**COMT, Caffeic acid 3-O-methyltransferase in Zea mays**

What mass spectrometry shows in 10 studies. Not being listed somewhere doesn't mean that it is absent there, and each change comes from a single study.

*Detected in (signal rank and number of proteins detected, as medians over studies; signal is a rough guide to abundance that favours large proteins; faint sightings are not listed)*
root (Zea mays with Herbaspirillum seropedicae) | rank 4 of 1000 (1 study)
root | rank 12 of 1000 (5 studies, 3 to 50)
leaf | rank 200 of 1400 (2 studies, 89 to 300)
callus | rank 240 of 1400 (1 study)

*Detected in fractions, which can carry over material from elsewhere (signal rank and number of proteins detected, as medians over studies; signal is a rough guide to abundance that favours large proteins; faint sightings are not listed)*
root apoplast, apoplastic fluid | rank 15 of 1200 (1 study)
leaf, depleted of abundant proteins | rank 50 of 2100 (1 study)
root, soluble fraction | rank 240 of 1100 (1 study)

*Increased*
callus induced from immature embryo (one month) vs immature embryo [callus induced in culture from immature zygotic embryos of maize Tuxpeño VS-535 vs immature zygotic embryos of maize Tuxpeño VS-535]: quantified only in Callus from immature (n=3)
callus induced from mature embryo (one month) vs mature embryo [callus induced in culture from mature zygotic embryos of maize Tuxpeño VS-535 vs mature zygotic embryos of maize Tuxpeño VS-535]: quantified only in Callus from mature (n=3)

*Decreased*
PEG osmotic stress vs control in tolerant line [leaves of popcorn maize seedlings of the osmotic-tolerant inbred line 1824-2]: 6.9× (n=3)
PEG osmotic stress vs control in sensitive line [leaves of popcorn maize seedlings of the osmotic-sensitive inbred line 1877-3]: 3.6× (n=3)